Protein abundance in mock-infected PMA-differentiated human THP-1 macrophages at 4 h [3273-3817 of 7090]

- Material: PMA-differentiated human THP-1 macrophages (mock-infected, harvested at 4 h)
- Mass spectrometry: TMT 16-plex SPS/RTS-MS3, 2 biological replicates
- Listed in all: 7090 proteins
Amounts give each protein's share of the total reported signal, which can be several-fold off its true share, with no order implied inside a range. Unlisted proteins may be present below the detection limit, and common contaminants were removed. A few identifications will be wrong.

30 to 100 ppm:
- Alanyl-tRNA editing protein Aarsd1 (AARSD1)
- ATP-binding cassette sub-family C member 4 (ABCC4)
- sn-1-specific diacylglycerol lipase ABHD11 (ABHD11)
- Lysophosphatidylserine lipase ABHD12 (ABHD12)
- Monoacylglycerol lipase ABHD6 (ABHD6)
- Acyl-CoA dehydrogenase family member 10 (ACAD10)
- Isobutyryl-CoA dehydrogenase, mitochondrial (ACAD8)
- Acyl-CoA-binding domain-containing protein 5 (ACBD5)
- Acyl-coenzyme A thioesterase 2, mitochondrial (ACOT2)
- Lysosomal acid phosphatase (ACP2)
- Malonate--CoA ligase ACSF3, mitochondrial (ACSF3)
- Actin-related protein 8 (ACTR8)
- Adenylate cyclase type 3 (ADCY3)
- ADP-ribosylhydrolase ARH3 (ADPRS)
- AFG1-like ATPase (AFG1L)
- Aftiphilin (AFTPH)
- Protein argonaute-3 (AGO3)
- Cytosolic carboxypeptidase 1 (AGTPBP1)
- A-kinase anchor protein 1, mitochondrial (AKAP1)
- Aldo-keto reductase family 1 member C2 (AKR1C2)
- Delta-1-pyrroline-5-carboxylate dehydrogenase, mitochondrial (ALDH4A1)
- Alpha-1,3/1,6-mannosyltransferase ALG2 (ALG2)
- S-adenosylmethionine decarboxylase proenzyme (AMD1)
- Anaphase-promoting complex subunit 1 (ANAPC1)
- Ankyrin repeat and MYND domain-containing protein 2 (ANKMY2)
- tRNA endonuclease ANKZF1 (ANKZF1)
- Apolipoprotein E (APOE)
- ADP-ribosylation factor GTPase-activating protein 1 (ARFGAP1)
- Arfaptin-2 (ARFIP2)
- ADP-ribosylation factor-related protein 1 (ARFRP1)
- Arginine and glutamate-rich protein 1 (ARGLU1)
- Rho GTPase-activating protein 17 (ARHGAP17)
- Rho GTPase-activating protein 31 (ARHGAP31)
- Rho GTPase-activating protein 9 (ARHGAP9)
- Rho guanine nucleotide exchange factor 40 (ARHGEF40)
- AT-rich interactive domain-containing protein 4B (ARID4B)
- Armadillo repeat-containing protein 1 (ARMC1)
- Arpin (ARPIN)
- Autophagy-related protein 2 homolog B (ATG2B)
- Atlastin-2 (ATL2)
- Phospholipid-transporting ATPase IG (ATP11C)
- ATP synthase F(1) complex subunit epsilon, mitochondrial (ATP5F1E)
- ATP synthase peripheral stalk subunit F6, mitochondrial (ATP5PF)
- V-type proton ATPase subunit D (ATP6V1D)
- V-type proton ATPase subunit G 1 (ATP6V1G1)
- Copper-transporting ATPase 1 (ATP7A)
- Methylglutaconyl-CoA hydratase, mitochondrial (AUH)
- Late secretory pathway protein AVL9 homolog (AVL9)
- BRISC and BRCA1-A complex member 2 (BABAM2)
- BAG family molecular chaperone regulator 5 (BAG5)
- Apoptosis regulator BAX (BAX)
- Bromodomain adjacent to zinc finger domain protein 2A (BAZ2A)
- BCAS3 microtubule associated cell migration factor (BCAS3)
- Branched-chain-amino-acid aminotransferase, mitochondrial (BCAT2)
- Branched-chain alpha-ketoacid dehydrogenase kinase (BCKDK)
- D-beta-hydroxybutyrate dehydrogenase, mitochondrial (BDH1)
- Bridge-like lipid transfer protein family member 2 (BLTP2)
- BRCA1-associated protein (BRAP)
- Integrator complex assembly factor BRAT1 (BRAT1)
- Basigin (BSG)
- ADP-ribosyl cyclase/cyclic ADP-ribose hydrolase 2 (BST1)
- Mitotic checkpoint protein BUB3 (BUB3)
- UPF0711 protein C18orf21 (C18orf21)
- Uncharacterized protein C1orf198 (C1orf198)
- UPF0489 protein C5orf22 (C5orf22)
- Splicing factor Cactin (CACTIN)
- CDK2-associated and cullin domain-containing protein 1 (CACUL1)
- Soluble calcium-activated nucleotidase 1 (CANT1)
- Caspase recruitment domain-containing protein 6 (CARD6)
- Caspase-10 (CASP10)
- Caspase-8 (CASP8)
- Cas scaffolding protein family member 4 (CASS4)
- Core-binding factor subunit beta (CBFB)
- Coiled-coil domain-containing protein 134 (CCDC134)
- Mitochondrial potassium channel (CCDC51)
- Coiled-coil domain-containing protein 6 (CCDC6)
- Coiled-coil domain-containing protein 9 (CCDC9)
- Coiled-coil domain-containing protein 91 (CCDC91)
- Coiled-coil domain-containing protein 92 (CCDC92)
- G1/S-specific cyclin-D1 (CCND1)
- Copper chaperone for superoxide dismutase (CCS)
- Scavenger receptor cysteine-rich type 1 protein M130 (CD163)
- B-cell receptor CD22 (CD22)
- CD276 antigen (CD276)
- Platelet glycoprotein 4 (CD36)
- Leukocyte surface antigen CD47 (CD47)
- Cyclin-dependent kinase 12 (CDK12)
- Cyclin-dependent kinase 19 (CDK19)
- CUGBP Elav-like family member 1 (CELF1)
- Centrosomal protein of 131 kDa (CEP131)
- Centrosome-associated protein 350 (CEP350)
- Craniofacial development protein 1 (CFDP1)
- Putative coiled-coil-helix-coiled-coil-helix domain-containing protein CHCHD2P9, mitochondrial (CHCHD2P9)
- Chromodomain-helicase-DNA-binding protein 5 (CHD5)
- Choline kinase alpha (CHKA)
- Chromatin target of PRMT1 protein (CHTOP)
- Probable cytosolic iron-sulfur protein assembly protein CIAO1 (CIAO1)
- Anamorsin (CIAPIN1)
- Protein CIP2A (CIP2A)
- CDGSH iron-sulfur domain-containing protein 1 (CISD1)
- CDGSH iron-sulfur domain-containing protein 3, mitochondrial (CISD3)
- C-type lectin domain family 11 member A (CLEC11A)
- Calmegin (CLGN)
- Lipid scramblase CLPTM1L (CLPTM1L)
- Citramalyl-CoA lyase, mitochondrial (CLYBL)
- Protein canopy homolog 2 (CNPY2)
- Collagen alpha-2(VI) chain (COL6A2)
- Collagen alpha-2(IX) chain (COL9A2)
- COMM domain-containing protein 4 (COMMD4)
- COMM domain-containing protein 5 (COMMD5)
- COP9 signalosome complex subunit 7a (COPS7A)
- Atypical kinase COQ8A, mitochondrial (COQ8A)
- Ubiquinone biosynthesis protein COQ9, mitochondrial (COQ9)
- Coronin-2A (CORO2A)
- Carboxypeptidase D (CPD)
- Copine-8 (CPNE8)
- Cellular retinoic acid-binding protein 2 (CRABP2)
- Adapter molecule crk (CRK)
- CREB-regulated transcription coactivator 2 (CRTC2)
- Beta-crystallin B1 (CRYBB1)
- Quinone oxidoreductase-like protein 1 (CRYZL1)
- Casein kinase II subunit alpha' (CSNK2A2)
- Casein kinase II subunit beta (CSNK2B)
- Cystatin-C (CST3)
- Ubiquitin carboxyl-terminal hydrolase CYLD (CYLD)
- Diacylglycerol lipase-beta (DAGLB)
- Death domain-associated protein 6 (DAXX)
- DDB1- and CUL4-associated factor 7 (DCAF7)
- Deoxycytidylate deaminase (DCTD)
- DCN1-like protein 5 (DCUN1D5)
- L-xylulose reductase (DCXR)
- N(G),N(G)-dimethylarginine dimethylaminohydrolase 1 (DDAH1)
- Probable ATP-dependent RNA helicase DDX49 (DDX49)
- ATP-dependent RNA helicase DDX51 (DDX51)
- ATP-dependent RNA helicase DDX54 (DDX54)
- DENN domain-containing protein 1C (DENND1C)
- Microprocessor complex subunit DGCR8 (DGCR8)
- Diacylglycerol kinase eta (DGKH)
- Deoxyguanosine kinase, mitochondrial (DGUOK)
- Dehydrogenase/reductase SDR family member 9 (DHRS9)
- Probable ATP-dependent RNA helicase DHX35 (DHX35)
- DnaJ homolog subfamily B member 14 (DNAJB14)
- DnaJ homolog subfamily C member 14 (DNAJC14)
- DnaJ homolog subfamily C member 16 (DNAJC16)
- Mitochondrial import inner membrane translocase subunit TIM14 (DNAJC19)
- Dynamin-binding protein (DNMBP)
- Deoxynucleotidyltransferase terminal-interacting protein 1 (DNTTIP1)
- Docking protein 1 (DOK1)
- Diphthine--ammonia ligase (DPH6)
- Protein Dr1 (DR1)
- D-aminoacyl-tRNA deacylase 1 (DTD1)
- tRNA-uridine aminocarboxypropyltransferase 1 (DTWD1)
- Nondiscriminating glutamyl-tRNA synthetase EARS2, mitochondrial (EARS2)
- Enoyl-CoA delta isomerase 1, mitochondrial (ECI1)
- Enoyl-CoA delta isomerase 2 (ECI2)
- Evolutionarily conserved signaling intermediate in Toll pathway, mitochondrial (ECSIT)
- Enhancer of mRNA-decapping protein 3 (EDC3)
- Erythroid differentiation-related factor 1 (EDRF1)
- Protein EFR3 homolog A (EFR3A)
- RNA polymerase II elongation factor ELL (ELL)
- Enolase-phosphatase E1 (ENOPH1)
- Histone acetyltransferase p300 (EP300)
- Epiplakin (EPPK1)
- DNA excision repair protein ERCC-1 (ERCC1)
- General transcription and DNA repair factor IIH helicase/translocase subunit XPB (ERCC3)
- DNA excision repair protein ERCC-6-like (ERCC6L)
- ERI1 exoribonuclease 3 (ERI3)
- Exosome complex component RRP42 (EXOSC7)
- Exosome complex component RRP43 (EXOSC8)
- FAS-associated factor 2 (FAF2)
- Oxaloacetate tautomerase FAHD2A, mitochondrial (FAHD2A)
- Protein FAM107B (FAM107B)
- Protein FAM136A (FAM136A)
- Protein FAM98B (FAM98B)
- F-box only protein 4 (FBXO4)
- F-box only protein 9 (FBXO9)
- Polyphosphoinositide phosphatase (FIG4)
- Peptidyl-prolyl cis-trans isomerase FKBP1A (FKBP1A)
- Peptidyl-prolyl cis-trans isomerase FKBP7 (FKBP7)
- Peptidyl-prolyl cis-trans isomerase FKBP9 (FKBP9)
- Uncharacterized protein FLJ45252 (FLJ45252)
- Ketosamine-3-kinase (FN3KRP)
- FAD-dependent oxidoreductase domain-containing protein 1 (FOXRED1)
- Fucose-1-phosphate guanylyltransferase (FPGT)
- Protein FRG1 (FRG1)
- RNA-binding protein FUS (FUS)
- Growth arrest-specific protein 6 (GAS6)
- Transcriptional repressor p66-beta (GATAD2B)
- Intron Large complex component GCFC2 (GCFC2)
- ADP-ribosylation factor-binding protein GGA3 (GGA3)
- PDZ domain-containing protein GIPC3 (GIPC3)
- Glucocorticoid-induced transcript 1 protein (GLCCI1)
- Glutaredoxin-1 (GLRX)
- Guanine nucleotide-binding protein G(q) subunit alpha (GNAQ)
- Bifunctional UDP-N-acetylglucosamine 2-epimerase/N-acetylmannosamine kinase (GNE)
- Guanine nucleotide-binding protein-like 1 (GNL1)
- Protein GOLM2 (GOLM2)
- Vesicle transport protein GOT1B (GOLT1B)
- GON-4-like protein (GON4L)
- Golgi-associated PDZ and coiled-coil motif-containing protein (GOPC)
- Golgi reassembly-stacking protein 2 (GORASP2)
- Cell surface A33 antigen (GPA33)
- Protein GPR108 (GPR108)
- G protein-coupled receptor kinase 6 (GRK6)
- Gasdermin-E (GSDME)
- General transcription factor IIE subunit 1 (GTF2E1)
- General transcription factor IIH subunit 2 (GTF2H2)
- General transcription factor 3C polypeptide 3 (GTF3C3)
- General transcription factor 3C polypeptide 4 (GTF3C4)
- General transcription factor 3C polypeptide 5 (GTF3C5)
- Guanylate kinase (GUK1)
- Histone H1.0 (H1-0)
- Histone H2A type 2-B (H2AC21)
- Very-long-chain (3R)-3-hydroxyacyl-CoA dehydratase 3 (HACD3)
- 2-hydroxyacyl-CoA lyase 1 (HACL1)
- Hepatitis A virus cellular receptor 2 (HAVCR2)
- 5'-deoxynucleotidase HDDC2 (HDDC2)
- Headcase protein homolog (HECA)
- Adenosine 5'-monophosphoramidase HINT2 (HINT2)
- HIRA-interacting protein 3 (HIRIP3)
- Hexokinase-3 (HK3)
- Signal peptide peptidase (HM13)
- Hydroxymethylglutaryl-CoA lyase, mitochondrial (HMGCL)
- Heterogeneous nuclear ribonucleoprotein H2 (HNRNPH2)
- Homer protein homolog 1 (HOMER1)
- Heat shock 70 kDa protein 13 (HSPA13)
- Heat shock-related 70 kDa protein 2 (HSPA2)
- Huntingtin-interacting protein K (HYPK)
- Interferon-induced protein with tetratricopeptide repeats 5 (IFIT5)
- Intraflagellar transport protein 80 homolog (IFT80)
- Inosine-5'-monophosphate dehydrogenase 1 (IMPDH1)
- E3 ubiquitin-protein ligase Itchy homolog (ITCH)
- Integrin alpha-4 (ITGA4)
- Integrin alpha-6 (ITGA6)
- Integrin beta-7 (ITGB7)
- Inositol 1,4,5-trisphosphate receptor-interacting protein (ITPRIP)
- Tyrosine-protein kinase JAK2 (JAK2)
- Histone acetyltransferase KAT7 (KAT7)
- BTB/POZ domain-containing protein KCTD12 (KCTD12)
- BTB/POZ domain-containing protein KCTD9 (KCTD9)
- 3-ketodihydrosphingosine reductase (KDSR)
- Uncharacterized protein KIAA0930 (KIAA0930)
- Kinesin-like protein KIF21A (KIF21A)
- Kinesin-like protein KIF3B (KIF3B)
- KIF-binding protein (KIFBP)
- Histone-lysine N-methyltransferase 2D (KMT2D)
- Importin subunit alpha-4 (KPNA3)
- L-2-hydroxyglutarate dehydrogenase, mitochondrial (L2HGDH)
- LanC-like protein 2 (LANCL2)
- Lysosomal-associated transmembrane protein 5 (LAPTM5)
- La-related protein 1B (LARP1B)
- LEM domain-containing protein 2 (LEMD2)
- LIM domain only protein 7 (LMO7)
- Leucine-rich repeat and calponin homology domain-containing protein 1 (LRCH1)
- Protein LSM14 homolog A (LSM14A)
- U6 snRNA-associated Sm-like protein LSm4 (LSM4)
- U6 snRNA-associated Sm-like protein LSm7 (LSM7)
- Protein LTV1 homolog (LTV1)
- Lysophospholipase-like protein 1 (LYPLAL1)
- Protein LZIC (LZIC)
- E3 ubiquitin-protein transferase MAEA (MAEA)
- Transcription factor MafG (MAFG)
- Melanoma-associated antigen D2 (MAGED2)
- Endoplasmic reticulum mannosyl-oligosaccharide 1,2-alpha-mannosidase (MAN1B1)
- Epididymis-specific alpha-mannosidase (MAN2B2)
- Mitogen-activated protein kinase kinase kinase 1 (MAP3K1)
- MAP7 domain-containing protein 3 (MAP7D3)
- Microtubule-associated protein RP/EB family member 2 (MAPRE2)
- MARCKS-related protein (MARCKSL1)
- Microtubule-associated serine/threonine-protein kinase 3 (MAST3)
- Mapk-regulated corepressor-interacting protein 1 (MCRIP1)
- Mediator of DNA damage checkpoint protein 1 (MDC1)
- Mediator of RNA polymerase II transcription subunit 13 (MED13)
- Methionine aminopeptidase 2 (METAP2)
- RNA N(6)-adenosine-methyltransferase METTL16 (METTL16)
- tRNA N(3)-cytidine methyltransferase METTL8, mitochondrial (METTL8)
- DNA mismatch repair protein Mlh1 (MLH1)
- Motile sperm domain-containing protein 1 (MOSPD1)
- Motile sperm domain-containing protein 2 (MOSPD2)
- Mitochondrial pyruvate carrier 2 (MPC2)
- 3-mercaptopyruvate sulfurtransferase (MPST)
- Ras-related protein M-Ras (MRAS)
- C-type mannose receptor 2 (MRC2)
- Large ribosomal subunit protein bL17m (MRPL17)
- Large ribosomal subunit protein bL21m (MRPL21)
- Large ribosomal subunit protein uL3m (MRPL3)
- Large ribosomal subunit protein uL4m (MRPL4)
- Large ribosomal subunit protein mL50 (MRPL50)
- Large ribosomal subunit protein mL62 (MRPL58)
- Large ribosomal subunit protein bL9m (MRPL9)
- Small ribosomal subunit protein mS23 (MRPS23)
- Small ribosomal subunit protein mS25 (MRPS25)
- Small ribosomal subunit protein bS1m (MRPS28)
- Small ribosomal subunit protein mS34 (MRPS34)
- Small ribosomal subunit protein mS35 (MRPS35)
- Transcription termination factor 3, mitochondrial (MTERF3)
- Mitochondrial fission regulator 1-like (MTFR1L)
- Unconventional myosin-IXa (MYO9A)
- N-alpha-acetyltransferase 40 (NAA40)
- Arylamine N-acetyltransferase 1 (NAT1)
- Neurobeachin-like protein 2 (NBEAL2)
- Condensin-2 complex subunit D3 (NCAPD3)
- Nuclear receptor coactivator 5 (NCOA5)
- Nuclear receptor coactivator 6 (NCOA6)
- Protein NDRG2 (NDRG2)
- Protein NDRG3 (NDRG3)
- NADH dehydrogenase [ubiquinone] 1 alpha subcomplex subunit 12 (NDUFA12)
- NADH dehydrogenase [ubiquinone] 1 alpha subcomplex subunit 7 (NDUFA7)
- NADH dehydrogenase [ubiquinone] 1 beta subcomplex subunit 10 (NDUFB10)
- NADH dehydrogenase [ubiquinone] 1 beta subcomplex subunit 5, mitochondrial (NDUFB5)
- Nuclear factor of activated T-cells, cytoplasmic 2 (NFATC2)
- NF-kappa-B inhibitor epsilon (NFKBIE)
- NIF3-like protein 1 (NIF3L1)
- Protein NipSnap homolog 2 (NIPSNAP2)
- NACHT, LRR and PYD domains-containing protein 3 (NLRP3)
- Nucleoside diphosphate kinase homolog 7 (NME7)
- Nucleolar complex protein 4 homolog (NOC4L)
- Neurogenic locus notch homolog protein 1 (NOTCH1)
- Ribosyldihydronicotinamide dehydrogenase [quinone] (NQO2)
- Nuclear speckle splicing regulatory protein 1 (NSRP1)
- 5'-nucleotidase domain-containing protein 3 (NT5DC3)
- Iron-sulfur cluster transfer protein NUBPL (NUBPL)
- Nuclear ubiquitous casein and cyclin-dependent kinase substrate 1 (NUCKS1)
- NudC domain-containing protein 2 (NUDCD2)
- Tudor-interacting repair regulator protein (NUDT16L1)
- Centriole and centriolar satellite protein OFD1 (OFD1)
- Protein OS-9 (OS9)
- Oxysterol-binding protein-related protein 11 (OSBPL11)
- Oxysterol-binding protein-related protein 2 (OSBPL2)
- Oxysterol-binding protein-related protein 9 (OSBPL9)
- Ubiquitin thioesterase OTUB1 (OTUB1)
- OTU domain-containing protein 7B (OTUD7B)
- Mitochondrial inner membrane protein OXA1L (OXA1L)
- P2X purinoceptor 4 (P2RX4)
- Palladin (PALLD)
- Protein PALS2 (PALS2)
- Peptidyl-glycine alpha-amidating monooxygenase (PAM)
- PAN2-PAN3 deadenylation complex subunit PAN3 (PAN3)
- Bifunctional 3'-phosphoadenosine 5'-phosphosulfate synthase 2 (PAPSS2)
- Protein mono-ADP-ribosyltransferase PARP12 (PARP12)
- Probable proline--tRNA ligase, mitochondrial (PARS2)
- Beta-parvin (PARVB)
- PEST proteolytic signal-containing nuclear protein (PCNP)
- Phosphatidylcholine transfer protein (PCTP)
- Programmed cell death protein 6 (PDCD6)
- Phosducin-like protein 3 (PDCL3)
- cGMP-inhibited 3',5'-cyclic phosphodiesterase 3B (PDE3B)
- Pyruvate dehydrogenase E1 component subunit alpha, somatic form, mitochondrial (PDHA1)
- [Pyruvate dehydrogenase [acetyl-transferring]]-phosphatase 1, mitochondrial (PDP1)
- Protein pelota homolog (PELO)
- Serine/threonine-protein phosphatase PGAM5, mitochondrial (PGAM5)
- Membrane-associated progesterone receptor component 1 (PGRMC1)
- PHD finger-like domain-containing protein 5A (PHF5A)
- Phosphorylase b kinase regulatory subunit beta (PHKB)
- Phytanoyl-CoA dioxygenase, peroxisomal (PHYH)
- GPI-anchor transamidase component PIGT (PIGT)
- PIH1 domain-containing protein 1 (PIH1D1)
- Phosphatidylinositol 5-phosphate 4-kinase type-2 alpha (PIP4K2A)
- Type 2 phosphatidylinositol 4,5-bisphosphate 4-phosphatase (PIP4P2)
- Phosphatidylinositol 4-phosphate 5-kinase type-1 gamma (PIP5K1C)
- Pleckstrin homology domain-containing family M member 2 (PLEKHM2)
- Phosphomevalonate kinase (PMVK)
- Pyridoxine-5'-phosphate oxidase (PNPO)
- Centrosomal protein POC5 (POC5)
- DNA-directed RNA polymerases I, II, and III subunit RPABC5 (POLR2L)
- Protein O-linked-mannose beta-1,2-N-acetylglucosaminyltransferase 1 (POMGNT1)
- Suppressor of SWI4 1 homolog (PPAN)
- Phosphopantothenoylcysteine decarboxylase (PPCDC)
- Liprin-alpha-2 (PPFIA2)
- Peptidyl-prolyl cis-trans isomerase-like 1 (PPIL1)
- Protein phosphatase 1 regulatory subunit 21 (PPP1R21)
- Serine/threonine-protein phosphatase 2A 56 kDa regulatory subunit epsilon isoform (PPP2R5E)
- Serine/threonine-protein phosphatase 4 regulatory subunit 2 (PPP4R2)
- Proline-rich protein PRCC (PRCC)
- Lysosomal Pro-X carboxypeptidase (PRCP)
- Protein arginine N-methyltransferase 9 (PRMT9)
- Pre-mRNA-processing factor 39 (PRPF39)
- Protein PRR14L (PRR14L)
- Peroxiredoxin-like 2A (PRXL2A)
- 26S proteasome non-ATPase regulatory subunit 9 (PSMD9)
- PSME3-interacting protein (PSME3IP1)
- Prostaglandin reductase 3 (PTGR3)
- Putative peptidyl-tRNA hydrolase PTRHD1 (PTRHD1)
- Queuosine 5'-phosphate N-glycosylase/hydrolase (QNG1)
- Sulfhydryl oxidase 2 (QSOX2)
- Ras-related protein Rab-27A (RAB27A)
- Ras-related protein Rab-32 (RAB32)
- Ras-related protein Rab-35 (RAB35)
- Ras-related protein Rab-5A (RAB5A)
- Rab GTPase-binding effector protein 2 (RABEP2)
- RalA-binding protein 1 (RALBP1)
- Rap guanine nucleotide exchange factor 1 (RAPGEF1)
- RAS protein activator like-3 (RASAL3)
- Ras association domain-containing protein 2 (RASSF2)
- Retinoblastoma-binding protein 5 (RBBP5)
- E3 ubiquitin-protein ligase RBBP6 (RBBP6)
- Ribokinase (RBKS)
- Putative RNA-binding protein 15B (RBM15B)
- Receptor expression-enhancing protein 5 (REEP5)
- Transcription factor p65 (RELA)
- N-acylglucosamine 2-epimerase (RENBP)
- Protein RER1 (RER1)
- Retroelement silencing factor 1 (RESF1)
- Oligoribonuclease, mitochondrial (REXO2)
- Replication factor C subunit 1 (RFC1)
- Replication factor C subunit 2 (RFC2)
- Replication factor C subunit 3 (RFC3)
- Replication factor C subunit 4 (RFC4)
- MHC class II regulatory factor RFX1 (RFX1)
- DNA-binding protein RFX5 (RFX5)
- 2-iminobutanoate/2-iminopropanoate deaminase (RIDA)
- Ras and Rab interactor 1 (RIN1)
- Serine/threonine-protein kinase RIO1 (RIOK1)
- Regulator of MON1-CCZ1 complex (RMC1)
- Required for meiotic nuclear division protein 1 homolog (RMND1)
- E3 ubiquitin-protein ligase RNF113A (RNF113A)
- E3 ubiquitin-protein ligase RNF123 (RNF123)
- Replication protein A 14 kDa subunit (RPA3)
- Ribosome production factor 2 homolog (RPF2)
- Ribonuclease P protein subunit p38 (RPP38)
- Regulation of nuclear pre-mRNA domain-containing protein 1B (RPRD1B)
- Small ribosomal subunit protein eS27 (RPS27)
- Pseudouridylate synthase RPUSD4, mitochondrial (RPUSD4)
- Arginine/serine-rich coiled-coil protein 2 (RSRC2)
- Runt-related transcription factor 2 (RUNX2)
- Histone deacetylase complex subunit SAP30 (SAP30)
- Small COPII coat GTPase SAR1B (SAR1B)
- DNA-binding protein SATB1 (SATB1)
- Secretory carrier-associated membrane protein 2 (SCAMP2)
- Secretory carrier-associated membrane protein 3 (SCAMP3)
- Stromal cell-derived factor 2-like protein 1 (SDF2L1)
- SEC14-like protein 2 (SEC14L2)
- Protein transport protein Sec24B (SEC24B)
- Splicing factor, suppressor of white-apricot homolog (SFSWAP)
- Serine/threonine-protein kinase Sgk3 (SGK3)
- Signal-induced proliferation-associated protein 1 (SIPA1)
- NAD-dependent protein deacetylase sirtuin-2 (SIRT2)
- Monocarboxylate transporter 4 (SLC16A3)
- Long-chain fatty acid transport protein 1 (SLC27A1)
- Proton-coupled zinc antiporter SLC30A9, mitochondrial (SLC30A9)
- Acetyl-coenzyme A transporter 1 (SLC33A1)
- Sarcolemmal membrane-associated protein (SLMAP)
- Pre-mRNA-splicing factor SLU7 (SLU7)
- Structural maintenance of chromosomes protein 5 (SMC5)
- Sphingomyelin phosphodiesterase 2 (SMPD2)
- Sphingomyelin phosphodiesterase 4 (SMPD4)
- Beta-synuclein (SNCB)
- U2 small nuclear ribonucleoprotein B'' (SNRPB2)
- Snurportin-1 (SNUPN)
- Sorting nexin-3 (SNX3)
- Sperm-associated antigen 1 (SPAG1)
- Cytospin-B (SPECC1)
- Osteopontin (SPP1)
- SRSF protein kinase 1 (SRPK1)
- Serine/arginine-rich splicing factor 11 (SRSF11)
- Serine/arginine-rich splicing factor 7 (SRSF7)
- Signal transducing adapter molecule 2 (STAM2)
- Starch-binding domain-containing protein 1 (STBD1)
- Stomatin (STOM)
- Striatin-4 (STRN4)
- Syntaxin-binding protein 5 (STXBP5)
- Sulfotransferase 1A1 (SULT1A1)
- ATP-dependent RNA helicase SUPV3L1, mitochondrial (SUPV3L1)
- TGF-beta-activated kinase 1 and MAP3K7-binding protein 2 (TAB2)
- Transcription initiation factor TFIID subunit 6 (TAF6)
- Transcription initiation factor TFIID subunit 7 (TAF7)
- Threonine--tRNA ligase 2, cytoplasmic (TARS3)
- Tudor domain-containing protein 3 (TDRD3)
- Dimethyladenosine transferase 1, mitochondrial (TFB1M)
- Mitochondrial import inner membrane translocase subunit Tim13 (TIMM13)
- Complex I assembly factor TIMMDC1, mitochondrial (TIMMDC1)
- Transmembrane 9 superfamily member 2 (TM9SF2)
- Transmembrane 9 superfamily member 4 (TM9SF4)
- Calcium load-activated calcium channel (TMCO1)
- Transmembrane and coiled-coil domain-containing protein 3 (TMCO3)
- Cell cycle control protein 50A (TMEM30A)
- Tensin-1 (TNS1)
- Target of EGR1 protein 1 (TOE1)
- DNA topoisomerase 2-alpha (TOP2A)
- DNA topoisomerase 3-beta-1 (TOP3B)
- Tropomyosin alpha-1 chain (TPM1)
- Tropomyosin beta chain (TPM2)
- TNF receptor-associated factor 1 (TRAF1)
- TNF receptor-associated factor 5 (TRAF5)
- Trafficking protein particle complex subunit 10 (TRAPPC10)
- Trafficking protein particle complex subunit 5 (TRAPPC5)
- E3 ubiquitin-protein ligase TRIM23 (TRIM23)
- Tripartite motif-containing protein 26 (TRIM26)
- E3 ubiquitin-protein ligase TRIM32 (TRIM32)
- TRIO and F-actin-binding protein (TRIOBP)
- tRNA dimethylallyltransferase (TRIT1)
- Mitochondrial tRNA-specific 2-thiouridylase 1 (TRMU)
- Transient receptor potential cation channel subfamily V member 2 (TRPV2)
- TSC22 domain family protein 1 (TSC22D1)
- Tetratricopeptide repeat protein 17 (TTC17)
- Tetratricopeptide repeat protein 28 (TTC28)
- Tetratricopeptide repeat protein 5 (TTC5)
- Transcription termination factor 2 (TTF2)
- Tubulin beta-1 chain (TUBB1)
- Tubulin gamma-2 chain (TUBG2)
- Gamma-tubulin complex component 6 (TUBGCP6)
- Tumor suppressor candidate 2 (TUSC2)
- Beta-taxilin (TXLNB)
- Thioredoxin-interacting protein (TXNIP)
- Ubiquitin-like modifier-activating enzyme 5 (UBA5)
- Ubiquitin-associated domain-containing protein 1 (UBAC1)
- Ubiquitin-conjugating enzyme E2 variant 1 (UBE2V1)
- Ubiquilin-1 (UBQLN1)
- UBX domain-containing protein 7 (UBXN7)
- Ubiquitin carboxyl-terminal hydrolase isozyme L3 (UCHL3)
- Uridine-cytidine kinase 2 (UCK2)
- Uridine-cytidine kinase-like 1 (UCKL1)
- Ubiquitin-conjugating enzyme E2 variant 3 (UEVLD)
- E3 ubiquitin-protein ligase UHRF2 (UHRF2)
- Ubiquinol-cytochrome c reductase complex assembly factor 1 (UQCC1)
- Up-regulator of cell proliferation (URGCP)
- Unconventional prefoldin RPB5 interactor 1 (URI1)
- Uroporphyrinogen decarboxylase (UROD)
- Ubiquitin carboxyl-terminal hydrolase 19 (USP19)
- Ubiquitin carboxyl-terminal hydrolase 20 (USP20)
- Ubiquitin carboxyl-terminal hydrolase 40 (USP40)
- Ubiquitin carboxyl-terminal hydrolase 48 (USP48)
- U3 small nucleolar RNA-associated protein 6 homolog (UTP6)
- Vesicle-associated membrane protein 8 (VAMP8)
- Vesicle-associated membrane protein-associated protein B/C (VAPB)
- Vacuolar protein sorting-associated protein 18 homolog (VPS18)
- Vacuolar protein sorting-associated protein 26B (VPS26B)
- Vacuolar protein sorting-associated protein 37A (VPS37A)
- Vacuolar protein sorting-associated protein 51 homolog (VPS51)
- Tryptophan--tRNA ligase, mitochondrial (WARS2)
- WD repeat-containing protein 19 (WDR19)
- WAS/WASL-interacting protein family member 1 (WIPF1)
- Serine/threonine-protein kinase WNK1 (WNK1)
- E3 ubiquitin-protein ligase XIAP (XIAP)
- Y-box-binding protein 1 (YBX1)
- Zinc finger CCCH domain-containing protein 14 (ZC3H14)
- Zinc finger C3HC-type protein 1 (ZC3HC1)
- Zinc finger FYVE domain-containing protein 1 (ZFYVE1)
- Zinc finger protein 106 (ZNF106)
- DBIRD complex subunit ZNF326 (ZNF326)
- Zinc finger protein 512 (ZNF512)
- Zinc finger protein 592 (ZNF592)
- E3 ubiquitin-protein ligase ZNF598 (ZNF598)
- Zinc finger protein 618 (ZNF618)
- Zinc finger Ran-binding domain-containing protein 2 (ZRANB2)